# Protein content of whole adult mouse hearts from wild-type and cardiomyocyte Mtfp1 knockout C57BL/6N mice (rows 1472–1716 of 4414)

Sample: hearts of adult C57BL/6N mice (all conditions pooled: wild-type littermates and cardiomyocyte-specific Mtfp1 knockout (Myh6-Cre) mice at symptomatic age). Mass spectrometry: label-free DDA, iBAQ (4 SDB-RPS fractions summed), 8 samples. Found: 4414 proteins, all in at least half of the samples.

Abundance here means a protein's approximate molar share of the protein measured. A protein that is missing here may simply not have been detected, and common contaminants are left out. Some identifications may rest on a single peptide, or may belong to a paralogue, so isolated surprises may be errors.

gene_name	accession	description	amount (ppm)
Timm29	Q8BGX2	Mitochondrial import inner membrane translocase subunit Tim29	19
Flad1	Q8R123	FAD synthase	19
Mrpl43	Q99N89	Large ribosomal subunit protein mL43	19
Cald1	Q8VCQ8	Caldesmon 1	19
Nfu1	Q9QZ23	NFU1 iron-sulfur cluster scaffold homolog, mitochondrial	19
Phyhd1	Q9DB26	Phytanoyl-CoA dioxygenase domain-containing protein 1	19
Adck1	Q9D0L4	AarF domain-containing protein kinase 1	19
Tmem205	Q91XE8	Transmembrane protein 205	19
Gsk3b	Q9WV60	Glycogen synthase kinase-3 beta	19
Erp44	Q9D1Q6	Endoplasmic reticulum resident protein 44	19
Pcyox1	Q9CQF9	Prenylcysteine oxidase 1	19
Pon1	P52430	Serum paraoxonase/arylesterase 1	19
Nae1	Q8VBW6	NEDD8-activating enzyme E1 regulatory subunit	19
Hpcal1	P62748	Hippocalcin-like protein 1	19
Mrps31	Q61733	Small ribosomal subunit protein mS31	19
Hnrnpa0	Q9CX86	Heterogeneous nuclear ribonucleoprotein A0	19
Csnk2a1	Q60737	Casein kinase II subunit alpha	19
Gsn	P13020	Gelsolin	19
Chchd7	Q8K2Q5	Coiled-coil-helix-coiled-coil-helix domain-containing protein 7	19
Slc2a4	P14142	Solute carrier family 2, facilitated glucose transporter member 4	19
Vat1	Q62465	Synaptic vesicle membrane protein VAT-1 homolog	19
Tecr	Q9CY27	Very-long-chain enoyl-CoA reductase	19
Gstm7	Q80W21	Glutathione S-transferase Mu 7	19
Gspt1/Gspt2	Q8R050	Eukaryotic peptide chain release factor GTP-binding subunit ERF3A	19
Atp6v1g1	Q9CR51	V-type proton ATPase subunit G 1	19
Anp32e	P97822	Acidic leucine-rich nuclear phosphoprotein 32 family member E	19
Chchd4	Q8VEA4	Mitochondrial intermembrane space import and assembly protein 40	19
Lsm5	P62322	U6 snRNA-associated Sm-like protein LSm5	19
H2-Q10	P01898	H-2 class I histocompatibility antigen, Q10 alpha chain	19
Vamp8	O70404	Vesicle-associated membrane protein 8	19
Ubl4a	P21126	Ubiquitin-like protein 4A	18
Sumo3	Q9Z172	Small ubiquitin-related modifier 3	18
Prpf19	Q99KP6	Pre-mRNA-processing factor 19	18
Ighv1-81	A0A075B5Y4	Immunoglobulin heavy variable 1-81	18
Kpna1	Q60960	Importin subunit alpha-5	18
Hmbs	P22907	Porphobilinogen deaminase	18
Snrpg	P62309	Small nuclear ribonucleoprotein G	18
Slc12a7	Q9WVL3	Solute carrier family 12 member 7	18
Txnrd1	Q9JMH6	Thioredoxin reductase 1, cytoplasmic	18
Nedd4	P46935	E3 ubiquitin-protein ligase NEDD4	18
Hspa12b	Q9CZJ2	Heat shock 70 kDa protein 12B	18
Rab3a	P63011	Ras-related protein Rab-3A	18
Lman2l	P59481	VIP36-like protein	18
Ptrhd1	D3Z4S3	Putative peptidyl-tRNA hydrolase PTRHD1	18
Myh9	Q8VDD5	Myosin-9	18
Fadd	Q61160	FAS-associated death domain protein	18
Rab5c	P35278	Ras-related protein Rab-5C	18
Nt5dc3	Q3UHB1	5'-nucleotidase domain-containing protein 3	18
Cttn	Q60598	Src substrate cortactin	18
Atp6v1a	P50516	V-type proton ATPase catalytic subunit A	18
Uqcc5	Q8C1Q6	Ubiquinol-cytochrome c reductase complex assembly factor 5	18
Rexo2	Q9D8S4	Oligoribonuclease, mitochondrial	18
Pde6d	O55057	Retinal rod rhodopsin-sensitive cGMP 3',5'-cyclic phosphodiesterase subunit delta	18
Hdhd5	Q91WM2	Haloacid dehalogenase-like hydrolase domain-containing 5	18
Snrpd2	P62317	Small nuclear ribonucleoprotein Sm D2	18
Tns1	E9Q0S6	Tensin-1	18
Cotl1	Q9CQI6	Coactosin-like protein	18
Yars1	Q91WQ3	Tyrosine--tRNA ligase, cytoplasmic	18
Pfkp	Q9WUA3	ATP-dependent 6-phosphofructokinase, platelet type	18
Tpd52	Q62393	Tumor protein D52	18
Comtd1	Q8BIG7	Catechol O-methyltransferase domain-containing protein 1	18
Xpnpep1	Q6P1B1	Xaa-Pro aminopeptidase 1	18
Nudt13	Q8JZU0	NAD(P)H pyrophosphatase NUDT13, mitochondrial	18
Dmd	P11531	Dystrophin	18
Pdap1	Q3UHX2	28 kDa heat- and acid-stable phosphoprotein	18
Tsn	Q62348	Translin	18
Erp29	P57759	Endoplasmic reticulum resident protein 29	18
Dysf	Q9ESD7	Dysferlin	18
Mrpl15	Q9CPR5	Large ribosomal subunit protein uL15m	18
Ube2v2	Q9D2M8	Ubiquitin-conjugating enzyme E2 variant 2	18
Ddx3y	Q62095	ATP-dependent RNA helicase DDX3Y	18
Lnpep	Q8C129	Leucyl-cystinyl aminopeptidase	18
Mtfr1l	Q9CWE0	Mitochondrial fission regulator 1-like	18
Map2k1	P31938	Dual specificity mitogen-activated protein kinase kinase 1	18
Tfrc	Q62351	Transferrin receptor protein 1	18
Tpp2	Q64514	Tripeptidyl-peptidase 2	17
Fscn1	Q61553	Fascin	17
Sec61b	Q9CQS8	Protein transport protein Sec61 subunit beta	17
Acy1	Q99JW2	Aminoacylase-1	17
Diablo	Q9JIQ3	Diablo IAP-binding mitochondrial protein	17
Akap1	O08715	A-kinase anchor protein 1, mitochondrial	17
Nagk	Q9QZ08	N-acetyl-D-glucosamine kinase	17
Eif4ebp1	Q60876	Eukaryotic translation initiation factor 4E-binding protein 1	17
Arcn1	Q5XJY5	Coatomer subunit delta	17
Sec23a	Q01405	Protein transport protein Sec23A	17
Palmd	Q9JHU2	Palmdelphin	17
Inmt	P40936	Indolethylamine N-methyltransferase	17
Farsa	Q8C0C7	Phenylalanine--tRNA ligase alpha subunit	17
Selenom	Q8VHC3	Selenoprotein M	17
Psmd8	Q9CX56	26S proteasome non-ATPase regulatory subunit 8	17
Slc30a9	Q5IRJ6	Proton-coupled zinc antiporter SLC30A9, mitochondrial	17
Tubb2a	Q7TMM9	Tubulin beta-2A chain	17
Vtn	P29788	Vitronectin	17
H1-5	P43276	Histone H1.5	17
Tmed7	E9Q7G1	Transmembrane emp24 domain-containing protein 7	17
Pin1	Q9QUR7	Peptidyl-prolyl cis-trans isomerase NIMA-interacting 1	17
Ccdc51	Q3URS9	Mitochondrial potassium channel	17
Serpinb9	O08797	Leukocyte elastase inhibitor	17
Crkl	P47941	Crk-like protein	17
Mrps9	Q9D7N3	Small ribosomal subunit protein uS9m	17
Nhlrc2	Q8BZW8	NHL repeat-containing protein 2	17
Cbx3	P23198	Chromobox protein homolog 3	17
Grsf1	Q8C5Q4	G-rich sequence factor 1	17
Fitm2	P59266	Acyl-coenzyme A diphosphatase FITM2	17
Des	P31001	Desmin	17
Mrpl10	Q3TBW2	Large ribosomal subunit protein uL10m	17
Eif5	P59325	Eukaryotic translation initiation factor 5	17
Acad10	Q8K370	Acyl-CoA dehydrogenase family member 10	17
Lman2	Q9DBH5	Vesicular integral-membrane protein VIP36	17
Mrpl30	Q9D7N6	Large ribosomal subunit protein uL30m	17
Lancl1	O89112	Glutathione S-transferase LANCL1	17
Tmem141	A2AJB2	Transmembrane protein 141	17
Smim12	Q78RX3	Small integral membrane protein 12	17
Dynlt3	P56387	Dynein light chain Tctex-type 3	17
Farsb	Q9WUA2	Phenylalanine--tRNA ligase beta subunit	17
Dhrs7	Q9CXR1	Dehydrogenase/reductase SDR family member 7	17
Ttc19	Q8CC21	Tetratricopeptide repeat protein 19, mitochondrial	17
Inpp5a	Q7TNC9	Inositol polyphosphate-5-phosphatase A	17
Mvp	Q9EQK5	Major vault protein	17
Myl12b	Q3THE2	Myosin regulatory light chain 12B	17
Ppp4r2	Q0VGB7	Serine/threonine-protein phosphatase 4 regulatory subunit 2	17
Bgn	P28653	Biglycan	17
Snd1	Q78PY7	Staphylococcal nuclease domain-containing protein 1	17
Pdxk	Q8K183	Pyridoxal kinase	17
Mrpl21	Q9D1N9	Large ribosomal subunit protein bL21m	17
Pfdn4	E9Q6U4	Prefoldin subunit 4	17
Nadk2	Q8C5H8	NAD kinase 2, mitochondrial	17
Trappc4	Q9ES56	Trafficking protein particle complex subunit 4	16
Mapkapk2	P49138	MAP kinase-activated protein kinase 2	16
Banf1	O54962	Barrier-to-autointegration factor	16
Ndufaf1	Q9CWX2	Complex I intermediate-associated protein 30, mitochondrial	16
Parva	Q9EPC1	Alpha-parvin	16
Ttn	A2ASS6	Titin	16
Nucks1	Q80XU3	Nuclear ubiquitous casein and cyclin-dependent kinase substrate 1	16
Sspn	Q62147	Sarcospan	16
Snrpd1	P62315	Small nuclear ribonucleoprotein Sm D1	16
Tbrg4	Q91YM4	FAST kinase domain-containing protein 4	16
Gls	D3Z7P3	Glutaminase kidney isoform, mitochondrial	16
Mrpl22	Q8BU88	Large ribosomal subunit protein uL22m	16
Timm23	Q9WTQ8	Mitochondrial import inner membrane translocase subunit Tim23	16
Ubqln1	Q8R317	Ubiquilin-1	16
Rheb	Q921J2	GTP-binding protein Rheb	16
Rras	P10833	Ras-related protein R-Ras	16
Fkbp8	O35465	Peptidyl-prolyl cis-trans isomerase FKBP8	16
Fundc1	Q9DB70	FUN14 domain-containing protein 1	16
Rbbp9	O88851	Serine hydrolase RBBP9	16
Mrpl47	Q8K2Y7	Large ribosomal subunit protein uL29m	16
Cfb	P04186	Complement factor B	16
Rhot1	Q8BG51	Mitochondrial Rho GTPase 1	16
Septin11	Q8C1B7	Septin-11	16
Tmt1a	Q8C6B0	Methyltransferase like 7A1	16
2310061I04Rik	B8JJ66	RIKEN cDNA 2310061I04 gene	16
Q9CRC3	Q9CRC3	UPF0235 protein C15orf40 homolog	16
Sec61g	P60060	Protein transport protein Sec61 subunit gamma	16
Rdh14	Q9ERI6	Retinol dehydrogenase 14	16
Mars1	Q68FL6	Methionine--tRNA ligase, cytoplasmic	16
Ctbp1	O88712	C-terminal-binding protein 1	16
Mrpl4	Q9DCU6	Large ribosomal subunit protein uL4m	16
Ap2a2	P17427	AP-2 complex subunit alpha-2	16
Metap2	O08663	Methionine aminopeptidase 2	16
Ldhd	Q7TNG8	Probable D-lactate dehydrogenase, mitochondrial	16
Ap2s1	P62743	AP-2 complex subunit sigma	16
Camk1	Q91YS8	Calcium/calmodulin-dependent protein kinase type 1	16
S100a4	P07091	Protein S100-A4	15
Rabggtb	P53612	Geranylgeranyl transferase type-2 subunit beta	15
Ifitm3	Q9CQW9	Interferon-induced transmembrane protein 3	15
Mterf2	Q8BKY8	Transcription termination factor 2, mitochondrial	15
Dcakd	Q8BHC4	Dephospho-CoA kinase domain-containing protein	15
Itih2	Q61703	Inter-alpha-trypsin inhibitor heavy chain H2	15
Pald1	P70261	Paladin	15
Dnajc28	Q8VCE1	DnaJ homolog subfamily C member 28	15
Ide	Q9JHR7	Insulin-degrading enzyme	15
Hsd17b12	O70503	Very-long-chain 3-oxoacyl-CoA reductase	15
Gda	Q9R111	Guanine deaminase	15
Cab39	Q06138	Calcium-binding protein 39	15
Uqcc1	Q9CWU6	Ubiquinol-cytochrome c reductase complex assembly factor 1	15
Mapk3	Q63844	Mitogen-activated protein kinase 3	15
Rdh13	Q8CEE7	Retinol dehydrogenase 13	15
Mrpl20	Q9CQL4	Large ribosomal subunit protein bL20m	15
Sec31a	Q3UPL0	Protein transport protein Sec31A	15
Prmt1	Q9JIF0	Protein arginine N-methyltransferase 1	15
Sbds	P70122	Ribosome maturation protein SBDS	15
Hras	Q61411	GTPase HRas	15
Lmna	P48678	Prelamin-A/C	15
Spg7	Q3ULF4	Mitochondrial inner membrane m-AAA protease component paraplegin	15
Pgrmc2	Q80UU9	Membrane-associated progesterone receptor component 2	15
Tmsb4x	P20065	Thymosin beta-4	15
Dcps	Q9DAR7	m7GpppX diphosphatase	15
Aldh1b1	Q9CZS1	Aldehyde dehydrogenase X, mitochondrial	15
Mrps7	Q80X85	Small ribosomal subunit protein uS7m	15
Rbm24/Rbm38	D3Z4I3	RNA-binding protein 24	15
Cavin3	Q91VJ2	Caveolae-associated protein 3	15
Mri1	Q9CQT1	Methylthioribose-1-phosphate isomerase	15
Mrpl17	Q9D8P4	Large ribosomal subunit protein bL17m	15
Mtif2	Q91YJ5	Translation initiation factor IF-2, mitochondrial	15
Lamp2	P17047	Lysosome-associated membrane glycoprotein 2	15
Pfdn1	Q9CWM4	Prefoldin subunit 1	15
Hypk	Q9CR41	Huntingtin-interacting protein K	15
Rnpep	Q8VCT3	Aminopeptidase B	15
Lpp	Q8BFW7	Lipoma-preferred partner homolog	15
Rbm17	Q8JZX4	Splicing factor 45	15
Eif3c	Q8R1B4	Eukaryotic translation initiation factor 3 subunit C	15
Apom	Q9Z1R3	Apolipoprotein M	14
Ppp3ca	P63328	Protein phosphatase 3 catalytic subunit alpha	14
Dnm2	P39054	Dynamin-2	14
Arpp19	P56212	cAMP-regulated phosphoprotein 19	14
Diaph3	Q9Z207	Protein diaphanous homolog 3	14
Pdf	S4R2K0	Peptide deformylase, mitochondrial	14
Sco2	Q8VCL2	Protein SCO2 homolog, mitochondrial	14
Zyx	Q62523	Zyxin	14
Uso1	Q9Z1Z0	General vesicular transport factor p115	14
Ppp2r5a	Q6PD03	Serine/threonine-protein phosphatase 2A 56 kDa regulatory subunit alpha isoform	14
Gclm	O09172	Glutamate--cysteine ligase regulatory subunit	14
Dpysl3	Q62188	Dihydropyrimidinase-related protein 3	14
Ank2	Q8C8R3	Ankyrin-2	14
Trim54	Q9ERP3	Tripartite motif-containing protein 54	14
Ndufaf6	A2AIL4	NADH dehydrogenase (ubiquinone) complex I, assembly factor 6	14
Snrpd3	P62320	Small nuclear ribonucleoprotein Sm D3	14
Dbnl	Q62418	Drebrin-like protein	14
Snx5	Q9D8U8	Sorting nexin-5	14
Borcs7	Q9CRC6	BLOC-1-related complex subunit 7	14
Ppp1r12b	Q8BG95	Protein phosphatase 1 regulatory subunit 12B	14
Mrps34	Q9JIK9	Small ribosomal subunit protein mS34	14
Myh3	P13541	Myosin-3	14
Vars1	Q9Z1Q9	Valine--tRNA ligase	14
Cstb	Q62426	Cystatin-B	14
Hnrnpl	Q8R081	Heterogeneous nuclear ribonucleoprotein L	14
Trmu	Q9DAT5	Mitochondrial tRNA-specific 2-thiouridylase 1	14
Nucb1	Q02819	Nucleobindin-1	14
Ufc1	Q9CR09	Ubiquitin-fold modifier-conjugating enzyme 1	14
Fdx2	Q9CPW2	Ferredoxin-2, mitochondrial	14
Tha1	Q6XPS7	L-threonine aldolase	14
Cox19	Q8K0C8	Cytochrome c oxidase assembly protein COX19	14
Mtrf1	Q8K126	Peptide chain release factor 1, mitochondrial	14
Por	P37040	NADPH--cytochrome P450 reductase	14
Dnajc5	P60904	DnaJ homolog subfamily C member 5	14
Pdp1	Q3UV70	[Pyruvate dehydrogenase [acetyl-transferring]]-phosphatase 1, mitochondrial	14
Mrpl44	Q9CY73	Large ribosomal subunit protein mL44	14
Mrpl48	A0A140LHT6	Large ribosomal subunit protein mL48	14
Mapre3	D3Z6G3	Microtubule-associated protein RP/EB family member 3	14
Copa	Q8CIE6	Coatomer subunit alpha	14
Prune1	Q8BIW1	Exopolyphosphatase PRUNE1	14
Ndufaf5	A2APY7	Arginine-hydroxylase NDUFAF5, mitochondrial	14
Gorasp2	Q99JX3	Golgi reassembly-stacking protein 2	14
Sepsecs	Q6P6M7	O-phosphoseryl-tRNA(Sec) selenium transferase	14